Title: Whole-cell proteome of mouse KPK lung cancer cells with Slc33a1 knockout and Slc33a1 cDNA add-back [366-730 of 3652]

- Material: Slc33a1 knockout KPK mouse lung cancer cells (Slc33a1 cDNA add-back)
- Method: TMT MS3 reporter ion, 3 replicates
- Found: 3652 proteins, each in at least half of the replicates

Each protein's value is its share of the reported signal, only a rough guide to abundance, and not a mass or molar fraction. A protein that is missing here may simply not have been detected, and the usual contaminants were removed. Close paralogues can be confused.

Numa1 (Nuclear mitotic apparatus protein 1) [E9Q7G0]: 0.065%; Nomo1 (BOS complex subunit NOMO1) [Q6GQT9]: 0.064%; Tars1 (Threonine--tRNA ligase 1, cytoplasmic) [Q9D0R2]: 0.064%; Nup205 (Nucleoporin 205) [A0A0J9YUD5]: 0.064%; Hnrnpm (Heterogeneous nuclear ribonucleoprotein M) [Q9D0E1]: 0.064%; Nasp (Nuclear autoantigenic sperm protein) [B1AU75]: 0.064%; Rplp1 (Large ribosomal subunit protein P1) [P47955]: 0.064%; Rps5 (Small ribosomal subunit protein uS7) [P97461]: 0.064%; Cyb5r3 (NADH-cytochrome b5 reductase 3) [Q9DCN2]: 0.064%; Rpl35a (Large ribosomal subunit protein eL33) [O55142]: 0.064%.
Hdgf (Hepatoma-derived growth factor) [P51859]: 0.064%; Nap1l4 (Nap1l4 protein) [B7ZNL2]: 0.064%; Arpc2 (Actin-related protein 2/3 complex subunit 2) [Q9CVB6]: 0.063%; Usp5 (Ubiquitin carboxyl-terminal hydrolase 5) [P56399]: 0.063%; H1-5 (Histone H1.5) [P43276]: 0.063%; Glg1 (Golgi apparatus protein 1) [Q61543]: 0.063%; Slc25a5 (ADP/ATP translocase 2) [P51881]: 0.063%; Tspan8 (Tetraspanin-8) [Q8R3G9]: 0.063%; Eif2s1 (Eukaryotic translation initiation factor 2 subunit 1) [Q6ZWX6]: 0.063%; Rps23 (Small ribosomal subunit protein uS12) [P62267]: 0.063%.
Hnrnpf (Heterogeneous nuclear ribonucleoprotein F) [Q9Z2X1]: 0.063%; Sec63 (Translocation protein SEC63 homolog) [Q8VHE0]: 0.063%; Akr1b8 (Aldose reductase-related protein 2) [P45377]: 0.063%; Dnaja1 (DnaJ homolog subfamily A member 1) [P63037]: 0.062%; Acadm (Medium-chain specific acyl-CoA dehydrogenase, mitochondrial) [P45952]: 0.062%; Rps6 (Small ribosomal subunit protein eS6) [P62754]: 0.062%; Nedd4 (E3 ubiquitin-protein ligase NEDD4) [P46935]: 0.062%; Niban2 (Protein Niban 2) [Q8R1F1]: 0.062%; Tmpo (Lamina-associated polypeptide 2, isoforms alpha/zeta) [Q61033]: 0.062%; Nherf1 (Na(+)/H(+) exchange regulatory cofactor NHE-RF1) [P70441]: 0.062%.
Ipo5 (Importin-5) [Q8BKC5]: 0.062%; Uba2 (SUMO-activating enzyme subunit 2) [Q9Z1F9]: 0.062%; Mapre1 (Microtubule-associated protein RP/EB family member 1) [Q61166]: 0.062%; Ddx1 (ATP-dependent RNA helicase DDX1) [Q91VR5]: 0.061%; Tagln2 (Transgelin-2) [Q9WVA4]: 0.061%; Wdr1 (WD repeat-containing protein 1) [O88342]: 0.061%; Vps35 (Vacuolar protein sorting-associated protein 35) [Q9EQH3]: 0.061%; Hk1 (Hexokinase-1) [P17710]: 0.061%; Asah1 (Acid ceramidase) [Q9WV54]: 0.061%; Pdhb (Pyruvate dehydrogenase E1 component subunit beta, mitochondrial) [Q9D051]: 0.061%.
Mcu (Calcium uniporter protein, mitochondrial) [Q3UMR5]: 0.061%; Septin7 (Septin-7) [E9Q1G8]: 0.061%; Larp1 (La-related protein 1) [Q6ZQ58]: 0.06%; Arf5 (ADP-ribosylation factor 5) [P84084]: 0.06%; Ywhag (14-3-3 protein gamma) [P61982]: 0.06%; Cbx3 (Cbx3 protein) [Q9DCC5]: 0.06%; Tmx3 (Protein disulfide-isomerase TMX3) [Q8BXZ1]: 0.06%; Top1 (DNA topoisomerase 1) [Q04750]: 0.06%; Nars1 (Asparagine--tRNA ligase, cytoplasmic) [Q8BP47]: 0.06%; Sympk (Symplekin) [Q80X82]: 0.06%.
Naa15 (N-alpha-acetyltransferase 15, NatA auxiliary subunit) [G3X8Y3]: 0.06%; Etfa (Electron transfer flavoprotein subunit alpha, mitochondrial) [Q99LC5]: 0.06%; Nono (Non-POU domain-containing octamer-binding protein) [Q99K48]: 0.06%; Lasp1 (LIM and SH3 domain protein 1) [Q61792]: 0.06%; Psmc4 (26S proteasome regulatory subunit 6B) [P54775]: 0.059%; Hnrnpa2b1 (Heterogeneous nuclear ribonucleoproteins A2/B1) [O88569]: 0.059%; Plxnb2 (Plexin-B2) [B2RXS4]: 0.059%; Rpl14 (Large ribosomal subunit protein eL14) [Q9CR57]: 0.059%; Prpf8 (Pre-mRNA-processing-splicing factor 8) [Q99PV0]: 0.059%; Paics (Bifunctional phosphoribosylaminoimidazole carboxylase/phosphoribosylaminoimidazole succinocarboxamide synthetase) [Q9DCL9]: 0.059%.
Rpl31 (Large ribosomal subunit protein eL31) [P62900]: 0.059%; Rps27a (Ubiquitin-ribosomal protein eS31 fusion protein) [P62983]: 0.059%; Cyfip1 (Cytoplasmic FMR1-interacting protein 1) [Q7TMB8]: 0.058%; Ipo7 (Importin-7) [Q9EPL8]: 0.058%; S100a11 (Protein S100-A11) [P50543]: 0.058%; Rps8 (Small ribosomal subunit protein eS8) [P62242]: 0.058%; H1-2 (Histone H1.2) [P15864]: 0.058%; Rcc2 (Protein RCC2) [Q8BK67]: 0.058%; Oat (Ornithine aminotransferase, mitochondrial) [P29758]: 0.058%; Nup155 (Nuclear pore complex protein Nup155) [Q99P88]: 0.058%.
Kpna2 (Importin subunit alpha-1) [P52293]: 0.058%; Cxadr (Coxsackievirus and adenovirus receptor homolog) [P97792]: 0.057%; Dars1 (Aspartate--tRNA ligase, cytoplasmic) [Q922B2]: 0.057%; Gls (Glutaminase kidney isoform, mitochondrial) [D3Z7P3]: 0.057%; Eif3h (Eukaryotic translation initiation factor 3 subunit H) [Q91WK2]: 0.057%; Rtcb (RNA-splicing ligase RtcB homolog) [Q99LF4]: 0.057%; Lgals3 (Galectin-3) [P16110]: 0.057%; Csde1 (Cold shock domain-containing protein E1) [Q91W50]: 0.057%; Slc25a12 (Electrogenic aspartate/glutamate antiporter SLC25A12, mitochondrial) [Q8BH59]: 0.057%; Aldh1a1 (Aldehyde dehydrogenase 1A1) [P24549]: 0.057%.
Vdac3 (Voltage-dependent anion-selective channel protein 3) [J3QMG3]: 0.056%; Cpt2 (Carnitine O-palmitoyltransferase 2, mitochondrial) [P52825]: 0.056%; Tpm4 (Tropomyosin alpha-4 chain) [Q6IRU2]: 0.056%; Pck2 (Phosphoenolpyruvate carboxykinase (GTP)) [A0A0R4J0G0]: 0.056%; Suclg1 (Succinate--CoA ligase [ADP/GDP-forming] subunit alpha, mitochondrial) [Q9WUM5]: 0.056%; Uso1 (General vesicular transport factor p115) [Q9Z1Z0]: 0.056%; Atp5pb (ATP synthase peripheral stalk subunit b, mitochondrial) [Q9CQQ7]: 0.055%; Sf3a1 (Splicing factor 3A subunit 1) [Q8K4Z5]: 0.055%; Park7 (Parkinson disease protein 7 homolog) [Q99LX0]: 0.055%; Ddx3x (ATP-dependent RNA helicase DDX3X) [Q62167]: 0.055%.
Clic1 (Chloride intracellular channel protein 1) [Q9Z1Q5]: 0.055%; Itpr3 (Inositol 1,4,5-trisphosphate-gated calcium channel ITPR3) [P70227]: 0.055%; Cacybp (Calcyclin-binding protein) [Q9CXW3]: 0.055%; Maoa (Amine oxidase [flavin-containing] A) [Q64133]: 0.055%; Dlst (Dihydrolipoyllysine-residue succinyltransferase component of 2-oxoglutarate dehydrogenase complex, mitochondrial) [Q9D2G2]: 0.055%; Tmsb4x (Thymosin beta-4) [P20065]: 0.055%; Etfb (Electron transfer flavoprotein subunit beta) [Q9DCW4]: 0.055%; Ddx42 (ATP-dependent RNA helicase DDX42) [Q810A7]: 0.055%; Itga2 (Integrin alpha-2) [Q62469]: 0.055%; Lman1 (Protein ERGIC-53) [Q9D0F3]: 0.055%.
Gnas (Guanine nucleotide-binding protein G(s) subunit alpha isoforms XLas) [Q6R0H7]: 0.054%; Smc3 (Structural maintenance of chromosomes protein 3) [Q9CW03]: 0.054%; Strap (Serine-threonine kinase receptor-associated protein) [Q9Z1Z2]: 0.054%; Eif4b (Eukaryotic translation initiation factor 4B) [Q8BGD9]: 0.054%; Rps13 (Small ribosomal subunit protein uS15) [P62301]: 0.054%; Gpi (Glucose-6-phosphate isomerase) [P06745]: 0.054%; Glrx3 (Glutaredoxin-3) [Q9CQM9]: 0.054%; Ppa2 (Inorganic pyrophosphatase 2, mitochondrial) [Q91VM9]: 0.054%; Cul4b (Cullin-4B) [A2A432]: 0.054%; Msh2 (DNA mismatch repair protein Msh2) [P43247]: 0.054%.
Abce1 (ATP-binding cassette sub-family E member 1) [P61222]: 0.054%; Prdx2 (Peroxiredoxin-2) [Q61171]: 0.054%; Sqor (Sulfide:quinone oxidoreductase, mitochondrial) [Q9R112]: 0.054%; Mta1 (Metastasis-associated protein MTA1) [F8WHY8]: 0.054%; Psme3 (Proteasome activator complex subunit 3) [P61290]: 0.053%; Rars1 (Arginine--tRNA ligase, cytoplasmic) [Q9D0I9]: 0.053%; Ubap2l (Ubiquitin-associated protein 2-like) [A0A0H2UH17]: 0.053%; Apex1 (DNA repair nuclease/redox regulator APEX1) [P28352]: 0.053%; Etf1 (Eukaryotic peptide chain release factor subunit 1) [Q8BWY3]: 0.053%; Tomm70 (Mitochondrial import receptor subunit TOM70) [Q9CZW5]: 0.053%.
Cd2ap (CD2-associated protein) [Q9JLQ0]: 0.053%; Tnpo1 (Transportin-1) [Q8BFY9]: 0.053%; Bsg (Basigin) [P18572]: 0.053%; Cobll1 (Cordon-bleu protein-like 1) [Q3UMF0]: 0.053%; Mthfd2 (Bifunctional methylenetetrahydrofolate dehydrogenase/cyclohydrolase, mitochondrial) [P18155]: 0.053%; RTRAF (RNA transcription, translation and transport factor protein) [Q9CQE8]: 0.053%; Rhoc (Rho-related GTP-binding protein RhoC) [Q62159]: 0.053%; Nsf (Vesicle-fusing ATPase) [P46460]: 0.052%; Suclg2 (Succinate--CoA ligase [GDP-forming] subunit beta, mitochondrial) [Q9Z2I8]: 0.052%; Tmed10 (Transmembrane emp24 domain-containing protein 10) [Q9D1D4]: 0.052%.
Rab18 (Ras-related protein Rab-18) [P35293]: 0.052%; Mrps27 (Small ribosomal subunit protein mS27) [Q8BK72]: 0.052%; Caprin1 (Caprin-1) [Q60865]: 0.052%; Dpp3 (Dipeptidyl peptidase 3) [Q99KK7]: 0.052%; Acadl (Long-chain specific acyl-CoA dehydrogenase, mitochondrial) [A0A0R4J083]: 0.052%; Rnmt (mRNA cap guanine-N(7) methyltransferase) [Q9D0L8]: 0.052%; H1-4 (Histone H1.4) [P43274]: 0.052%; Aimp1 (Aminoacyl tRNA synthase complex-interacting multifunctional protein 1) [Q3UZG4]: 0.052%; Gdi2 (Rab GDP dissociation inhibitor beta) [Q61598]: 0.052%; Clptm1 (Putative lipid scramblase CLPTM1) [Q8VBZ3]: 0.052%.
Akr1b1 (Aldo-keto reductase family 1 member B1) [P45376]: 0.052%; Calu (Calumenin) [Q6XLQ8]: 0.052%; Slc25a13 (Electrogenic aspartate/glutamate antiporter SLC25A13, mitochondrial) [Q9QXX4]: 0.051%; Snrnp70 (U1 small nuclear ribonucleoprotein 70 kDa) [Q62376]: 0.051%; Golgb1 (Golgi autoantigen, golgin subfamily b, macrogolgin 1) [E9PVZ8]: 0.051%; Capg (Capping protein (Actin filament), gelsolin-like) [Q99LB4]: 0.051%; Naca (Nascent polypeptide-associated complex subunit alpha, muscle-specific form) [P70670]: 0.051%; Acaa2 (3-ketoacyl-CoA thiolase, mitochondrial) [Q8BWT1]: 0.051%; Gatm (Glycine amidinotransferase, mitochondrial) [Q9D964]: 0.051%; Nln (Neurolysin, mitochondrial) [Q91YP2]: 0.051%.
Ncam1 (Neural cell adhesion molecule 1) [E9QB01]: 0.051%; Dnaja2 (DnaJ homolog subfamily A member 2) [Q9QYJ0]: 0.051%; Bcap31 (B-cell receptor-associated protein 31) [Q61335]: 0.051%; Trap1 (Heat shock protein 75 kDa, mitochondrial) [Q9CQN1]: 0.051%; Rps15 (Small ribosomal subunit protein uS19) [P62843]: 0.051%; Rpl27 (Large ribosomal subunit protein eL27) [P61358]: 0.051%; Lap3 (Cytosol aminopeptidase) [Q9CPY7]: 0.051%; Nes (Nestin) [Q6P5H2]: 0.05%; Afdn (Afadin) [E9Q9C3]: 0.05%; Scfd1 (Sec1 family domain-containing protein 1) [Q8BRF7]: 0.05%.
Ecpas (Proteasome adapter and scaffold protein ECM29) [Q6PDI5]: 0.05%; Mvp (Major vault protein) [E9Q3X0]: 0.05%; Sfpq (Splicing factor, proline- and glutamine-rich) [Q8VIJ6]: 0.05%; Upf1 (Regulator of nonsense transcripts 1) [Q9EPU0]: 0.05%; Cnot1 (CCR4-NOT transcription complex subunit 1) [Q6ZQ08]: 0.05%; Eci1 (Enoyl-CoA delta isomerase 1, mitochondrial) [P42125]: 0.05%; Ywhaq (14-3-3 protein theta) [P68254]: 0.05%; Esyt1 (Extended synaptotagmin-1) [Q3U7R1]: 0.049%; Srrt (Serrate RNA effector molecule homolog) [Q99MR6]: 0.049%; Atp5po (ATP synthase peripheral stalk subunit OSCP, mitochondrial) [Q9DB20]: 0.049%.
Itga6 (Integrin alpha-6) [A0A5F8MPB5]: 0.049%; Atp5pd (ATP synthase peripheral stalk subunit d, mitochondrial) [Q9DCX2]: 0.049%; Eftud2 (116 kDa U5 small nuclear ribonucleoprotein component) [O08810]: 0.049%; Cdk1 (Cyclin-dependent kinase 1) [P11440]: 0.049%; Fkbp8 (Peptidyl-prolyl cis-trans isomerase FKBP8) [O35465]: 0.049%; Eif3g (Eukaryotic translation initiation factor 3 subunit G) [Q9Z1D1]: 0.049%; Itga3 (Integrin alpha-3) [Q62470]: 0.049%; Slc25a3 (Phosphate carrier protein, mitochondrial) [G5E902]: 0.049%; Fscn1 (Fascin) [Q61553]: 0.049%; Ddb1 (DNA damage-binding protein 1) [Q3U1J4]: 0.048%.
Fdps (Farnesyl pyrophosphate synthase) [Q920E5]: 0.048%; Casp3 (Caspase-3) [P70677]: 0.048%; Pcbp2 (Poly(rC)-binding protein 2) [Q61990]: 0.048%; Mtrex (Exosome RNA helicase MTR4) [Q9CZU3]: 0.048%; Ncapd2 (Condensin complex subunit 1) [A0A0R4J0H7]: 0.048%; Serpinh1 (Serpin H1) [P19324]: 0.048%; Pdap1 (28 kDa heat- and acid-stable phosphoprotein) [Q3UHX2]: 0.048%; Thop1 (Thimet oligopeptidase) [A0A0R4IZY0]: 0.048%; Rpl38 (Large ribosomal subunit protein eL38) [Q9JJI8]: 0.048%; Dctn2 (Dynactin subunit 2) [Q99KJ8]: 0.048%.
Ddx17 (RNA helicase) [Q3U741]: 0.048%; Dpysl2 (Dihydropyrimidinase-related protein 2) [O08553]: 0.047%; Ap2a2 (AP-2 complex subunit alpha-2) [P17427]: 0.047%; Eif3d (Eukaryotic translation initiation factor 3 subunit D) [O70194]: 0.047%; Rpl13 (Large ribosomal subunit protein eL13) [P47963]: 0.047%; Ehbp1l1 (EH domain-binding protein 1-like protein 1) [E9QP49]: 0.047%; Tes (Testin) [Q921W7]: 0.047%; Rpl36a-ps1 (Ribosomal protein L36A, pseudogene 1) [A0A2I3BPG9]: 0.047%; Ubr5 (E3 ubiquitin-protein ligase UBR5) [A0A2I3BQS6]: 0.047%; Psmd12 (26S proteasome non-ATPase regulatory subunit 12) [Q9D8W5]: 0.047%.
Brd4 (Bromodomain-containing protein 4) [Q3UH70]: 0.047%; Plaa (Phospholipase A-2-activating protein) [P27612]: 0.047%; Smarca4 (Transcription activator BRG1) [A0A0R4J170]: 0.047%; Rrp12 (RRP12-like protein) [Q6P5B0]: 0.047%; Calm2 (Calmodulin-2) [P0DP27]: 0.047%; Ncapg (Non-SMC condensin I complex, subunit G) [E9PWG6]: 0.047%; Ptma (Prothymosin alpha) [P26350]: 0.046%; Pnpt1 (Polyribonucleotide nucleotidyltransferase 1, mitochondrial) [Q8K1R3]: 0.046%; Slk (STE20-like serine/threonine-protein kinase) [O54988]: 0.046%; Huwe1 (HECT-type E3 ubiquitin transferase) [A2AFQ0]: 0.046%.
Cyb5a (Cytochrome b5) [P56395]: 0.046%; Nup93 (Nuclear pore complex protein Nup93) [Q8BJ71]: 0.046%; Bzw1 (Basic leucine zipper and W2 domain-containing protein 1) [A0A087WQS2]: 0.046%; Nop56 (Nucleolar protein 56) [Q9D6Z1]: 0.046%; Ola1 (Obg-like ATPase 1) [Q9CZ30]: 0.046%; Macf1 (Microtubule-actin cross-linking factor 1) [F7ACR9]: 0.046%; Flii (Protein flightless-1 homolog) [Q9JJ28]: 0.046%; Washc2 (WASH complex subunit 2) [Q6PGL7]: 0.046%; Smarca5 (SWI/SNF-related matrix-associated actin-dependent regulator of chromatin subfamily A member 5) [Q91ZW3]: 0.046%; Ndufv1 (NADH dehydrogenase [ubiquinone] flavoprotein 1, mitochondrial) [Q91YT0]: 0.045%.
Dst (Dystonin) [S4R1P5]: 0.045%; Aldh7a1 (Alpha-aminoadipic semialdehyde dehydrogenase) [Q9DBF1]: 0.045%; Hadhb (Trifunctional enzyme subunit beta, mitochondrial) [Q99JY0]: 0.045%; Atp13a1 (Endoplasmic reticulum transmembrane helix translocase) [Q9EPE9]: 0.045%; Gspt1 (Eukaryotic peptide chain release factor GTP-binding subunit ERF3A) [Q8R050]: 0.045%; Ndufc2 (NADH dehydrogenase [ubiquinone] 1 subunit C2) [Q9CQ54]: 0.045%; Arhgdia (Rho GDP-dissociation inhibitor 1) [Q99PT1]: 0.045%; Srsf5 (Serine/arginine-rich-splicing factor 5) [Q9D8S5]: 0.045%; S100a10 (Protein S100-A10) [P08207]: 0.045%; Sec22b (Vesicle-trafficking protein SEC22b) [O08547]: 0.045%.
Camk2d (Calcium/calmodulin-dependent protein kinase) [A0A0G2JGS4]: 0.045%; Hnrnpa1 (Helix-destabilizing protein) [Q5EBP8]: 0.045%; Ndufs1 (NADH-ubiquinone oxidoreductase 75 kDa subunit, mitochondrial) [Q91VD9]: 0.045%; St13 (Hsc70-interacting protein) [Q99L47]: 0.045%; Eif3m (Eukaryotic translation initiation factor 3 subunit M) [Q99JX4]: 0.044%; Tars2 (Threonine--tRNA ligase, mitochondrial) [Q3UQ84]: 0.044%; Sdha (Succinate dehydrogenase [ubiquinone] flavoprotein subunit, mitochondrial) [Q8K2B3]: 0.044%; Mia3 (Transport and Golgi organization protein 1 homolog) [Q8BI84]: 0.044%; Pafah1b3 (Platelet-activating factor acetylhydrolase IB subunit alpha1) [Q61205]: 0.044%; Pabpc4 (Polyadenylate-binding protein) [Q6PHQ9]: 0.044%.
Luc7l2 (Putative RNA-binding protein Luc7-like 2) [Q7TNC4]: 0.044%; Cast (Calpastatin) [P51125]: 0.044%; Esyt2 (Extended synaptotagmin-2) [Q3TZZ7]: 0.044%; Gtf2i (General transcription factor II-I) [Q9ESZ8]: 0.044%; Trip12 (E3 ubiquitin-protein ligase TRIP12) [G5E870]: 0.044%; Gcat (2-amino-3-ketobutyrate coenzyme A ligase, mitochondrial) [O88986]: 0.044%; Atp5mg (ATP synthase F(0) complex subunit g, mitochondrial) [Q9CPQ8]: 0.044%; Rps18-ps5 (40S ribosomal protein S18) [A0A1Y7VKY1]: 0.044%; Mars1 (Methionine--tRNA ligase, cytoplasmic) [E9QB02]: 0.043%; Nup98 (Nuclear pore complex protein Nup96) [A0A1B0GSX7]: 0.043%.
Rab6a (Ras-related protein Rab-6A) [P35279]: 0.043%; Ndufb11 (NADH dehydrogenase [ubiquinone] 1 beta subcomplex subunit 11, mitochondrial) [O09111]: 0.043%; Uqcrh (Cytochrome b-c1 complex subunit 6, mitochondrial) [P99028]: 0.043%; Far1 (Fatty acyl-CoA reductase 1) [Q922J9]: 0.043%; Hmgb2 (High mobility group protein B2) [P30681]: 0.043%; Ddx39b (Spliceosome RNA helicase Ddx39b) [Q9Z1N5]: 0.043%; Ube2m (NEDD8-conjugating enzyme Ubc12) [P61082]: 0.043%; Rps11 (Small ribosomal subunit protein uS17) [P62281]: 0.042%; Puf60 (Poly(U)-binding-splicing factor PUF60) [Q3UEB3]: 0.042%; Idh3a (Isocitrate dehydrogenase) [A0A1L1STE6]: 0.042%.
Pdxdc1 (Pyridoxal-dependent decarboxylase domain-containing protein 1) [A0A0R4J034]: 0.042%; Cisd2 (CDGSH iron-sulfur domain-containing protein 2) [Q9CQB5]: 0.042%; Igf2r (Cation-independent mannose-6-phosphate receptor) [Q07113]: 0.042%; Mdh1 (Malate dehydrogenase, cytoplasmic) [P14152]: 0.042%; Slc25a24 (Mitochondrial adenyl nucleotide antiporter SLC25A24) [Q8BMD8]: 0.042%; Xpo5 (Exportin-5) [Q924C1]: 0.042%; Nup214 (Nuclear pore complex protein Nup214) [Q80U93]: 0.042%; Tmod3 (Tropomodulin-3) [Q9JHJ0]: 0.042%; G3bp1 (Ras GTPase-activating protein-binding protein 1) [P97855]: 0.042%; Lig1 (DNA ligase) [Q3U4X8]: 0.042%.
Ddx19a (ATP-dependent RNA helicase DDX19A) [Q61655]: 0.042%; Xrcc6 (ATP-dependent DNA helicase 2 subunit 1) [A0A0R4J187]: 0.042%; Mat2a (S-adenosylmethionine synthase isoform type-2) [Q3THS6]: 0.042%; Hars1 (Histidine--tRNA ligase, cytoplasmic) [Q61035]: 0.042%; Acp6 (Lysophosphatidic acid phosphatase type 6) [Q8BP40]: 0.042%; Galk1 (Galactokinase) [Q9R0N0]: 0.041%; Cul3 (Cullin-3) [Q9JLV5]: 0.041%; Ywhah (14-3-3 protein eta) [P68510]: 0.041%; Clic4 (Chloride intracellular channel protein 4) [Q9QYB1]: 0.041%; Opa1 (Dynamin-like GTPase OPA1, mitochondrial) [P58281]: 0.041%.
Yars (Tyrosine--tRNA ligase) [A2A7S7]: 0.041%; Slc33a1 (Acetyl-coenzyme A transporter 1) [Q99J27]: 0.041%; Rnh1 (Ribonuclease inhibitor) [A0A1B0GSG5]: 0.041%; Cpe (Carboxypeptidase E) [Q00493]: 0.041%; Ppl (Periplakin) [G5E898]: 0.041%; Septin9 (Septin-9) [Q80UG5]: 0.041%; Ubxn1 (UBX domain-containing protein 1) [Q922Y1]: 0.041%; Rad50 (DNA repair protein RAD50) [P70388]: 0.04%; Copb2 (Coatomer subunit beta') [O55029]: 0.04%; Smc4 (Structural maintenance of chromosomes protein 4) [Q8CG47]: 0.04%.
Emc1 (ER membrane protein complex subunit 1) [Q8C7X2]: 0.04%; Larp7 (La-related protein 7) [Q05CL8]: 0.04%; Actr3 (Actin-related protein 3) [Q99JY9]: 0.04%; Pop1 (Processing of 1, ribonuclease P/MRP family, (S. cerevisiae)) [Q8K205]: 0.04%; Atp6v1a (V-type proton ATPase catalytic subunit A) [P50516]: 0.04%; Mtap (S-methyl-5'-thioadenosine phosphorylase) [Q9CQ65]: 0.04%; Cops2 (COP9 signalosome complex subunit 2) [P61202]: 0.04%; Ube2k (Ubiquitin-conjugating enzyme E2 K) [P61087]: 0.04%; Cox5a (Cytochrome c oxidase subunit 5A, mitochondrial) [P12787]: 0.04%; Bin1 (Bin1 protein) [Q6P1B9]: 0.04%.
Sf3a3 (Splicing factor 3A subunit 3) [Q9D554]: 0.04%; Iars2 (Isoleucine--tRNA ligase, mitochondrial) [Q8BIJ6]: 0.04%; Bod1l (Biorientation of chromosomes in cell division protein 1-like 1) [E9Q6J5]: 0.04%; Psmd4 (26S proteasome non-ATPase regulatory subunit 4) [O35226]: 0.039%; Fen1 (Flap endonuclease 1) [Q91Z50]: 0.039%; Rpl22 (Large ribosomal subunit protein eL22) [P67984]: 0.039%; Srp72 (Signal recognition particle subunit SRP72) [F8VQC1]: 0.039%; Nup153 (Nuclear pore complex protein Nup153) [E9Q3G8]: 0.039%; Tpt1 (Translationally-controlled tumor protein) [P63028]: 0.039%; Idh1 (Isocitrate dehydrogenase [NADP] cytoplasmic) [O88844]: 0.039%.
Txnl1 (Thioredoxin-like protein 1) [A0A498WGD8]: 0.039%; Ltbp3 (Latent-transforming growth factor beta-binding protein 3) [Q61810]: 0.039%; Acads (Short-chain specific acyl-CoA dehydrogenase, mitochondrial) [Q07417]: 0.039%; Srrm1 (Serine/arginine repetitive matrix protein 1) [Q52KI8]: 0.039%; Stoml2 (Stomatin-like protein 2, mitochondrial) [Q99JB2]: 0.039%; Ptges3 (Prostaglandin E synthase 3) [Q9R0Q7]: 0.039%; Edc4 (Enhancer of mRNA-decapping protein 4) [G5E896]: 0.039%; Hsd17b12 (Very-long-chain 3-oxoacyl-CoA reductase) [O70503]: 0.039%; Eno3 (Beta-enolase) [P21550]: 0.039%; Tp53bp1 (TP53-binding protein 1) [P70399]: 0.039%.
Rif1 (Telomere-associated protein RIF1) [Q6PR54]: 0.039%; Hells (Lymphocyte-specific helicase) [Q60848]: 0.039%; Pdcd6ip (Programmed cell death 6-interacting protein) [Q9WU78]: 0.039%; Farsa (Phenylalanine--tRNA ligase alpha subunit) [Q8C0C7]: 0.039%; Pdlim1 (PDZ and LIM domain protein 1) [O70400]: 0.039%; Dctn1 (Dynactin subunit 1) [E9Q586]: 0.039%; Acot9 (Acyl-coenzyme A thioesterase 9, mitochondrial) [Q9R0X4]: 0.039%; Abcc4 (ATP-binding cassette sub-family C member 4) [E9Q236]: 0.039%; Nucks1 (Nuclear ubiquitous casein and cyclin-dependent kinase substrate 1) [Q80XU3]: 0.039%; Hp1bp3 (Heterochromatin protein 1-binding protein 3) [Q3TEA8]: 0.038%.
Cyrib (CYFIP-related Rac1 interactor B) [Q921M7]: 0.038%; S100a6 (Protein S100-A6) [P14069]: 0.038%; Ndufs2 (NADH dehydrogenase [ubiquinone] iron-sulfur protein 2, mitochondrial) [Q91WD5]: 0.038%; Fkbp9 (Peptidyl-prolyl cis-trans isomerase FKBP9) [Q9Z247]: 0.038%; Pacsin2 (Protein kinase C and casein kinase substrate in neurons protein 2) [Q9WVE8]: 0.038%; Fads2 (Acyl-CoA 6-desaturase) [Q9Z0R9]: 0.038%; Oga (Protein O-GlcNAcase) [Q9EQQ9]: 0.038%; Tomm40 (Mitochondrial import receptor subunit TOM40 homolog) [Q9QYA2]: 0.038%; Rps24 (Small ribosomal subunit protein eS24) [P62849]: 0.038%; Stt3a (Dolichyl-diphosphooligosaccharide--protein glycosyltransferase subunit STT3A) [P46978]: 0.038%.
Nras (GTPase NRas) [P08556]: 0.038%; Colgalt1 (Procollagen galactosyltransferase 1) [Q8K297]: 0.037%; Nucb1 (Nucleobindin-1) [Q02819]: 0.037%; Samhd1 (Deoxynucleoside triphosphate triphosphohydrolase SAMHD1) [Q60710]: 0.037%; Ap2a1 (AP-2 complex subunit alpha-1) [P17426]: 0.037%; Eif5 (Eukaryotic translation initiation factor 5) [P59325]: 0.037%; Marcksl1 (MARCKS-related protein) [P28667]: 0.037%; Coro1c (Coronin-1C) [Q9WUM4]: 0.037%; Rpl27a (Large ribosomal subunit protein uL15) [P14115]: 0.037%; Mrps31 (Small ribosomal subunit protein mS31) [Q61733]: 0.037%.
Psmd13 (26S proteasome non-ATPase regulatory subunit 13) [Q9WVJ2]: 0.037%; Fam98b (Protein FAM98B) [Q80VD1]: 0.037%; Stmn1 (Stathmin) [P54227]: 0.037%; Snrnp200 (U5 small nuclear ribonucleoprotein 200 kDa helicase) [Q6P4T2]: 0.037%; Srprb (Signal recognition particle receptor subunit beta) [P47758]: 0.037%; Cpt1a (Carnitine O-palmitoyltransferase 1, liver isoform) [P97742]: 0.037%; Baiap2l1 (BAR/IMD domain-containing adapter protein 2-like 1) [Q9DBJ3]: 0.037%; Pfdn2 (Prefoldin subunit 2) [O70591]: 0.037%; Esf1 (ESF1 homolog) [Q3V1V3]: 0.037%; Sin3a (Paired amphipathic helix protein Sin3a) [Q60520]: 0.037%.
Nop2 (Probable 28S rRNA (cytosine-C(5))-methyltransferase) [E9QN31]: 0.037%; Slc16a1 (Monocarboxylate transporter 1) [P53986]: 0.037%; Igf2bp2 (Insulin-like growth factor 2 mRNA-binding protein 2) [Q5SF07]: 0.037%; Slc25a10 (Mitochondrial dicarboxylate carrier) [Q9QZD8]: 0.037%; Ranbp1 (Ran-specific GTPase-activating protein) [P34022]: 0.037%.